Pdp2 [Pyruvate dehydrogenase [acetyl-transferring]]-phosphatase 2, mitochondrial in Rattus norvegicus [O88484]

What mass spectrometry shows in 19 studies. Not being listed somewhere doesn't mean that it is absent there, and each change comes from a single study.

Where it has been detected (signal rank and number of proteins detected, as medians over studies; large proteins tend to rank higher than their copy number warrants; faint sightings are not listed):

- kidney: no. 1900 of 5100 (5 studies, 1300 to 2900)
- INS-1 cells: no. 2000 of 5000 (1 study)
- INS-1E cells: no. 3000 of 10000 (1 study)
- kidney tubules: no. 2600 of 5900 (1 study)
- INS-1 832/13 cells: no. 2100 of 3200 (1 study)
- left ventricle: no. 2700 of 5400 (1 study)
- heart: no. 3000 of 6500 (2 studies, 2700 to 3400)
- lung: no. 2700 of 5100 (1 study)
- liver: no. 2400 of 3800 (4 studies, 2100 to 2900)
- right ventricle: no. 3000 of 5300 (1 study)
- atrial cardiomyocytes: no. 3000 of 4400 (1 study)
- glomerulus: no. 3700 of 6200 (1 study)
- primitive heart tube: no. 4300 of 7100 (1 study)
- right atrium: no. 3900 of 5700 (1 study)
- bone marrow mesenchymal stromal cells: no. 4900 of 7300 (1 study)

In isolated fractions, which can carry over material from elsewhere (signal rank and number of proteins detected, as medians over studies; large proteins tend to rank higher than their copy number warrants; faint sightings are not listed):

- INS-1E cells, membranes: no. 2100 of 9300 (1 study)
- INS-1E cells, nucleus: no. 2300 of 9300 (1 study)

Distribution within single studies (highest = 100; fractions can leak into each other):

- left ventricle 100, right ventricle 74, right atrium 41, left atrium 24

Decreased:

- rat INS-1E insulinoma cells | thapsigargin 200 nM (24 h) vs untreated | 1.4-fold (n=2)

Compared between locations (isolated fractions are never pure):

- Rattus norvegicus | tubules vs glomeruli, after ex vivo perifusion | 2.5-fold higher (n=3)
- heart tissue of rats | left atrium vs left ventricle | 3.6-fold lower (n=3)
- heart tissue of rats | right atrium vs right ventricle | 1.8-fold lower (n=3)